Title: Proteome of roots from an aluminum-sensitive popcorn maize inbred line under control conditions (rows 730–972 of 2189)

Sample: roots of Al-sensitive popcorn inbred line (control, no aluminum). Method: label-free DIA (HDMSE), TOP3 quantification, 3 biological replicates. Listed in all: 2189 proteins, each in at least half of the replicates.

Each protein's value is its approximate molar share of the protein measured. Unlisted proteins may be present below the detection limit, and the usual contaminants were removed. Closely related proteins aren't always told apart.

  TUBB6 Tubulin beta-6 chain; 0.038%
  LOC100217011 Peroxidase; 0.038%
  ZEAMMB73_Zm00001d003265 Topoisomerase-like protein; 0.038%
  LOC542159 Bifunctional polymyxin resistance arnA protein; 0.038%
  ZEAMMB73_Zm00001d027688 Proteasome subunit alpha type; 0.038%
  LOC103625729 DPP6 N-terminal domain-like protein; 0.038%
  ZEAMMB73_Zm00001d042768 Hevamine-A; 0.038%
  LOC100272563 Bifunctional protein FolD 2; 0.038%
  ZEAMMB73_Zm00001d002853 Putative beta-D-xylosidase 6; 0.038%
  ZEAMMB73_Zm00001d047736 Asparagine synthetase [glutamine-hydrolyzing]; 0.038%
  LOC100273217 Alcohol dehydrogenase-like 2; 0.038%
  LOC100273624 Tropinone reductase-like protein; 0.038%
  LOC100381643 Actin-7; 0.037%
  ZEAMMB73_Zm00001d021421 UTP--glucose-1-phosphate uridylyltransferase; 0.037%
  PHB2 Prohibitin; 0.037%
  LOC100273432 Aspartyl protease AED1; 0.037%
  LOC100191612 60S ribosomal protein L6; 0.037%
  ZEAMMB73_Zm00001d035915 Proteasome subunit beta type; 0.037%
  ZEAMMB73_Zm00001d025273 Double Clp-N motif-containing P-loop nucleoside triphosphate hydrolase superfamily protein; 0.037%
  LOC103647355 Putative leucyl-tRNA synthetase; 0.037%
  LOC542519 Peptidylprolyl isomerase; 0.037%
  LOC100193491 Malate dehydrogenase; 0.037%
  ZEAMMB73_Zm00001d052425 Putative alpha-L-arabinofuranosidase family protein; 0.037%
  LOC542698 Isocitrate dehydrogenase; 0.037%
  ZEAMMB73_Zm00001d003457 PLAT domain-containing protein 3; 0.037%
  ZEAMMB73_Zm00001d018423 UDP-glucose:glycoprotein glucosyltransferase; 0.037%
  ZEAMMB73_Zm00001d028436 V-type proton ATPase subunit a; 0.037%
  LOC100284598 Malic enzyme; 0.037%
  LOC100193503 ATP-dependent RNA helicase DBP5; 0.037%
  ZEAMMB73_Zm00001d003566 26S proteasome non-ATPase regulatory subunit 11-like protein; 0.037%
  ZEAMMB73_Zm00001d005090 Clathrin heavy chain 2; 0.037%
  ZEAMMB73_Zm00001d016198 Aspartate aminotransferase; 0.037%
  LOC100273104 Peroxidase; 0.037%
  ZEAMMB73_Zm00001d041569 Translocon-associated protein beta (TRAPB) family protein; 0.037%
  ZEAMMB73_Zm00001d013441 Coatomer subunit alpha-1; 0.037%
  LOC541833 Glutathione transferase18; 0.037%
  LOC100191824 Cupredoxin superfamily protein; 0.037%, seen in 2 of 3
  LOC100274263 3-ketoacyl-CoA thiolase 2 peroxisomal; 0.037%
  LOC100282200 Vegetative storage protein PNI288; 0.037%
  ZEAMMB73_Zm00001d027580 Mitochondrial outer membrane protein porin 4; 0.036%
  LOC100281995 Stem-specific protein TSJT1; 0.036%
  ZEAMMB73_Zm00001d007215 26S proteasome regulatory subunit 4 homolog A; 0.036%
  ZEAMMB73_Zm00001d028630 Heat shock cognate 70 kDa protein 2; 0.036%
  ZEAMMB73_Zm00001d032815 Glutamate-ammonia ligase; 0.036%
  ZEAMMB73_Zm00001d019534 Serine carboxypeptidase-like 19; 0.036%
  ZEAMMB73_Zm00001d017883 Enhancer of mRNA-decapping protein 4; 0.036%
  LOC100384742 Cytochrome c1 1 heme protein mitochondrial; 0.036%
  ZEAMMB73_Zm00001d015886 26S protease regulatory subunit 6B-like protein; 0.036%
  LOC100382182 Pyrophosphate--fructose 6-phosphate 1-phosphotransferase subunit beta; 0.036%
  LOC100283161 Germin-like protein; 0.036%
  LOC100273420 Farnesyl diphosphate synthase3; 0.036%
  LOC100273645 60S ribosomal protein L13; 0.036%
  LOC100384159 Coatomer subunit beta; 0.036%
  LOC100273717 Spliceosome RNA helicase BAT1 isoform 1; 0.036%
  ZEAMMB73_Zm00001d009761 Spliceosome RNA helicase BAT1 isoform 1; 0.036%
  ZEAMMB73_Zm00001d004075 Purple acid phosphatase; 0.036%
  ZEAMMB73_Zm00001d013751 UDP-arabinopyranose mutase 3; 0.036%
  LOC100280914 Flavoprotein wrbA; 0.036%
  ZEAMMB73_Zm00001d035902 60S ribosomal protein L9; 0.036%
  ZEAMMB73_Zm00001d033128 60S ribosomal protein L10-3; 0.036%
  ZEAMMB73_Zm00001d050917 Glycerophosphodiester phosphodiesterase GDPDL3; 0.036%
  LOC103635254 Peroxidase; 0.036%
  ZEAMMB73_Zm00001d028921 L-Aspartase-like family protein; 0.035%
  ZEAMMB73_Zm00001d020102 Ras-related protein RABA6a; 0.035%
  ZEAMMB73_Zm00001d049155 Protein transport protein SEC23; 0.035%
  LOC542748 Thioesterase family protein, mRNA; 0.035%
  LOC542144 Mitogen-activated protein kinase; 0.035%
  ZEAMMB73_Zm00001d047534 ABC transporter E family member 2; 0.035%
  LOC103651223 Phosphotransferase; 0.035%
  ZEAMMB73_Zm00001d016640 Ribonuclease; 0.035%
  LOC100282838 ERBB-3 BINDING PROTEIN 1; 0.035%
  ZEAMMB73_Zm00001d047910 V-type proton ATPase subunit a; 0.035%
  ZEAMMB73_Zm00001d025015 Glucose-6-phosphate 1-dehydrogenase; 0.035%
  LOC100382103 26S proteasome non-ATPase regulatory subunit 12 homolog B; 0.035%
  LOC542412 Porin1; 0.035%
  ZEAMMB73_Zm00001d010970 Isovaleryl-CoA dehydrogenase mitochondrial; 0.035%
  LOC100283242 40S ribosomal protein S16; 0.035%
  ZEAMMB73_Zm00001d045295 ACS-like protein; 0.035%
  LOC100280574 V-type proton ATPase subunit H; 0.035%
  LOC100278478 Sucrose synthase; 0.035%
  ZEAMMB73_Zm00001d037333 Ketose-bisphosphate aldolase class-II family protein; 0.035%
  ZEAMMB73_Zm00001d002000 Lipoxygenase; 0.035%
  LOC100273204 Putative sarcosine oxidase; 0.035%
  ZEAMMB73_Zm00001d034635 Chalcone-flavonone isomerase family protein; 0.035%
  LOC100285894 Peroxidase; 0.035%
  LOC100193335 Ras-related protein RABA2a; 0.035%
  LOC100136885 Superoxide dismutase; 0.035%
  LOC100282107 Acyl-coenzyme A oxidase 4 peroxisomal; 0.035%
  ZEAMMB73_Zm00001d021551 Ras-related protein RABH1b; 0.035%
  ZEAMMB73_Zm00001d031267 Aldolase-type TIM barrel family protein; 0.035%
  ZEAMMB73_Zm00001d047587 Glucose-6-phosphate 1-dehydrogenase 4 chloroplastic; 0.035%
  ZEAMMB73_Zm00001d028653 dTDP-glucose dehydratase homolog csu219; 0.035%
  ZEAMMB73_Zm00001d034590 Mitochondrial Rho GTPase 1; 0.035%
  LOC103630689 Threonine synthase 1 chloroplastic; 0.035%
  ZEAMMB73_Zm00001d041214 Plasma membrane ATPase; 0.034%
  RAB2A Ras-related protein Rab-2-A; 0.034%
  LOC100281592 Glucose-6-phosphate isomerase; 0.034%
  LOC110017794 Ribonucleoside-diphosphate reductase; 0.034%
  ZEAMMB73_Zm00001d027707 Cell division control protein 48 homolog D; 0.034%
  ZEAMMB73_Zm00001d041746 Pinoresinol reductase 2; 0.034%
  LOC100192586 Mannitol dehydrogenase; 0.034%
  LOC100281181 Flavonoid 3-monooxygenase; 0.034%
  LOC100273401 Germin-like protein; 0.034%
  ZEAMMB73_Zm00001d018639 Pentatricopeptide repeat-containing protein ELI1 chloroplastic; 0.034%
  LOC100283445 LL-diaminopimelate aminotransferase chloroplastic; 0.034%
  ZEAMMB73_Zm00001d019565 Aquaporin PIP2-6; 0.034%
  LOC100191240 Putative aldo-keto reductase 4; 0.034%
  ZEAMMB73_Zm00001d047464 Beta-adaptin-like protein C; 0.034%
  LOC100217047 Ras-related protein RABB1a; 0.034%
  LOC100274106 Argininosuccinate synthase chloroplastic; 0.034%
  A0A1D6HC33 Isocitrate dehydrogenase; 0.034%
  ZEAMMB73_Zm00001d038897 Short-chain dehydrogenase/reductase SDRA; 0.034%
  LOC542185 Chaperonin 60 subunit beta 2 chloroplastic; 0.034%
  LOC103646994 Dirigent protein; 0.034%
  ZEAMMB73_Zm00001d028818 Calpain-type cysteine protease DEK1; 0.033%
  ZEAMMB73_Zm00001d034492 Vacuolar protein sorting-associated protein 35; 0.033%
  LOC100382075 60S ribosomal protein L4-1; 0.033%
  ZEAMMB73_Zm00001d011130 Nucleosome assembly protein 1; 0.033%
  LOC542421 Calnexin homolog2; 0.033%
  LOC100272926 Hydroxyproline-rich glycoprotein family protein; 0.033%
  ZEAMMB73_Zm00001d003083 Isocitrate dehydrogenase; 0.033%
  LOC100283449 Beta alanine synthase1; 0.033%
  LOC100282748 Aldehyde dehydrogenase family 7 member B4; 0.033%
  LOC100283929 Jasmonate-induced protein; 0.033%
  ZEAMMB73_Zm00001d007038 Proteasome endopeptidase complex; 0.033%
  ZEAMMB73_Zm00001d005498 Guanosine nucleotide diphosphate dissociation inhibitor; 0.033%
  LOC100272352 3-oxo-Delta(45)-steroid 5-beta-reductase; 0.033%
  LOC100502334 Cyclase family protein; 0.033%
  ZEAMMB73_Zm00001d006365 Putative aldo-keto reductase 4; 0.033%
  LOC100037765 Glucan endo-13-beta-glucosidase homolog1; 0.033%
  LOC100283154 Sarcosine oxidase; 0.033%
  CYP71Z18 Zealexin A1 synthase; 0.033%
  LOC100281110 Eukaryotic translation initiation factor 3 subunit I; 0.033%
  LOC100280390 Glutathione S-transferase family protein; 0.033%
  ZEAMMB73_Zm00001d035598 Beta-hexosaminidase; 0.033%
  ZEAMMB73_Zm00001d053616 26S protease regulatory subunit 8 homolog B; 0.033%
  LOC100283066 Sorbitol dehydrogenase; 0.033%
  LOC100501699 DEAD-box ATP-dependent RNA helicase 52; 0.033%
  ZEAMMB73_Zm00001d040705 Peroxidase; 0.032%
  LOC100272756 Trans-cinnamate 4-monooxygenase; 0.032%
  ZEAMMB73_Zm00001d013737 Serpin-Z1; 0.032%
  LOC103650610 Beta-glucosidase 17; 0.032%
  LOC100501384 MA3 domain-containing protein; 0.032%
  ZEAMMB73_Zm00001d040274 Importin subunit alpha; 0.032%
  LOC100283053 1-aminocyclopropane-1-carboxylate oxidase 1; 0.032%
  ZEAMMB73_Zm00001d008218 Coatomer subunit beta; 0.032%
  LOC542695 Monosaccharide transporter1; 0.032%
  LOC100279926 Shepherd-like1; 0.032%
  ZEAMMB73_Zm00001d040163 Deoxy xylulose reductoisomerase1; 0.032%
  PHYT I Phytase; 0.032%
  ZEAMMB73_Zm00001d014436 26S proteasome non-ATPase regulatory subunit 13 homolog A; 0.032%
  LOC100192909 Coatomer subunit alpha; 0.032%
  LOC100283964 Malonyl CoA-acyl carrier protein transacylase; 0.032%
  ZEAMMB73_Zm00001d045323 Profilin; 0.032%
  ZEAMMB73_Zm00001d041880 Beta-galactosidase; 0.032%
  LOC100280296 Glucose-6-phosphate 1-epimerase; 0.032%
  LOC100285601 NAD(P)H dehydrogenase (Quinone) FQR1; 0.032%
  LOC103629299 Peptidyl-prolyl cis-trans isomerase; 0.032%
  LOC542726 40S ribosomal protein S13; 0.032%
  LOC100285725 ABA-responsive protein; 0.032%
  LOC100193258 60S ribosomal protein L27; 0.031%
  ZEAMMB73_Zm00001d035756 Leucine-rich repeat (LRR) family protein; 0.031%
  LOC100284317 Glucose-6-phosphate 1-dehydrogenase; 0.031%
  NIR Ferredoxin--nitrite reductase, chloroplastic; 0.031%
  ZEAMMB73_Zm00001d022341 NADH dehydrogenase [ubiquinone] flavoprotein 1, mitochondrial; 0.031%
  LOC542641 40S ribosomal protein S24; 0.031%
  LOC100283230 Ras-related protein RABA4a; 0.031%
  LOC100191627 ATP synthase delta chain; 0.031%
  ZEAMMB73_Zm00001d024242 V-type proton ATPase subunit D; 0.031%
  LOC103650080 Peroxidase; 0.031%
  ZEAMMB73_Zm00001d040166 Ataxia-telangiectasia mutated; 0.031%
  ZEAMMB73_Zm00001d040667 UDP-glucuronic acid decarboxylase 4; 0.031%
  LOC100501486 Malic enzyme; 0.031%
  LOC100193733 Peroxidase; 0.031%
  ZEAMMB73_Zm00001d049683 Putative L-gulonolactone oxidase 6; 0.031%
  ZEAMMB73_Zm00001d048690 Carboxypeptidase; 0.031%
  LOC103654305 Putative apyrase family protein; 0.031%
  ZEAMMB73_Zm00001d011099 Methionine S-methyltransferase; 0.031%
  ZEAMMB73_Zm00001d033554 Succinate dehydrogenase12; 0.031%
  ZEAMMB73_Zm00001d014108 Ubiquitin-conjugating enzyme E2 4; 0.031%
  ZEAMMB73_Zm00001d040010 Uncharacterized protein; 0.031%
  ZEAMMB73_Zm00001d001913 Ubiquitin-conjugating enzyme E2 11; 0.031%
  LOC100193240 40S ribosomal protein S5-2; 0.031%
  ZEAMMB73_Zm00001d002006 Plasma membrane ATPase; 0.031%
  ZEAMMB73_Zm00001d017456 Ypt homolog4; 0.031%
  ZEAMMB73_Zm00001d010451 GDSL esterase/lipase; 0.031%
  LOC100283742 Thioredoxin reductase; 0.031%
  ZEAMMB73_Zm00001d008993 DUF4378 domain protein; 0.031%
  LOC100284493 Acetyltransferase component of pyruvate dehydrogenase complex; 0.031%
  LOC100272867 Phosphomannomutase; 0.031%
  LOC100286003 Heat shock protein 90-6 mitochondrial; 0.031%
  ZEAMMB73_Zm00001d050526 Importin beta-like SAD2; 0.031%
  GLSF Ferredoxin-dependent glutamate synthase, chloroplastic; 0.03%
  LOC100283462 Putative sarcosine oxidase; 0.03%
  LOC100279992 Heat shock protein 90-5 chloroplastic; 0.03%
  ZEAMMB73_Zm00001d020780 Glutathione transferase23; 0.03%
  LOC100216869 40S ribosomal protein S15; 0.03%
  LOC100284129 Pathogenesis-related family protein; 0.03%
  ZEAMMB73_Zm00001d010056 Delta-1-pyrroline-5-carboxylate synthase; 0.03%
  LOC100192774 40S ribosomal protein S9; 0.03%
  ZEAMMB73_Zm00001d049049 Pyruvate kinase; 0.03%
  ZEAMMB73_Zm00001d036835 Peroxidase; 0.03%, seen in 2 of 3
  ZEAMMB73_Zm00001d014290 Leucine aminopeptidase 2 chloroplastic; 0.03%
  LOC100194227 Alpha/beta-Hydrolases superfamily protein; 0.03%
  LOC100280498 Putative TCP-1/cpn60 chaperonin family protein isoform 1; 0.03%
  LOC100382179 Aspartyl protease AED1; 0.03%
  glucA Beta-1,3-glucanase; 0.03%
  ZEAMMB73_Zm00001d014817 GDSL esterase/lipase; 0.03%
  ZEAMMB73_Zm00001d022578 Ubiquitin-activating enzyme E1 2; 0.03%
  LOC100381988 Transportin-1; 0.03%
  LOC100272427 Proteasome subunit beta; 0.03%
  ZEAMMB73_Zm00001d033707 Microsomal glutathione S-transferase 3; 0.03%
  LOC100274092 Dolichyl-diphosphooligosaccharide--protein glycosyltransferase 48 kDa subunit; 0.03%
  LOC100280404 NADH dehydrogenase [ubiquinone] iron-sulfur protein 1 mitochondrial; 0.03%
  LOC542631 Glutathione S-transferase GSTU6; 0.03%
  LOC103652717 Heat shock 70 kDa protein 3; 0.03%
  ZEAMMB73_Zm00001d018230 Bifunctional D-cysteine desulfhydrase/1-aminocyclopropane-1-carboxylate deaminase mitochondrial; 0.03%
  ZEAMMB73_Zm00001d010413 ER membrane protein complex subunit 1; 0.03%
  LOC100282052 Peroxiredoxin; 0.03%
  ZEAMMB73_Zm00001d007161 Peroxidase; 0.03%
  LOC100191650 Vesicle-associated membrane protein 722; 0.03%
  LOC100282130 Hydrolase, carbon-nitrogen family; 0.029%
  LOC100217217 2-Cys peroxiredoxin BAS1 chloroplastic; 0.029%
  ZEAMMB73_Zm00001d032947 Chitinase 1; 0.029%
  ZEAMMB73_Zm00001d053223 L-ascorbate peroxidase 3 peroxisomal; 0.029%
  ZEAMMB73_Zm00001d032608 Alpha-galactosidase; 0.029%
  ZEAMMB73_Zm00001d021846 Insulin-degrading enzyme-like 1 peroxisomal; 0.029%
  ZEAMMB73_Zm00001d019287 Protein transport protein SEC13 homolog B; 0.029%
  ZEAMMB73_Zm00001d021789 SH3 domain-containing protein; 0.029%
  LOC100282470 26S proteasome non-ATPase regulatory subunit 8; 0.029%
  ZEAMMB73_Zm00001d008984 Cytochrome P450 71A26; 0.029%
  LOC541810 Coatomer subunit delta; 0.029%
  ZEAMMB73_Zm00001d025100 Translation elongation factor EF1A/initiation factor IF2gamma family protein; 0.029%
  LOC100279332 Aminomethyltransferase; 0.029%
  LOC103639280 Mitogen-activated protein kinase; 0.029%
  LOC100283821 Hsp20/alpha crystallin family protein; 0.029%
  LOC100283183 Ribokinase; 0.029%
  LOC100273288 Calreticulin-3; 0.029%
  ZEAMMB73_Zm00001d029083 Alanine--glyoxylate aminotransferase1; 0.029%
  ZEAMMB73_Zm00001d002246 Polyketide synthesis homolog1; 0.029%
  LOC100280265 Phospholipase D; 0.029%
  ZEAMMB73_Zm00001d047897 Protein TOPLESS; 0.029%
  LOC103643902 Exportin-2; 0.029%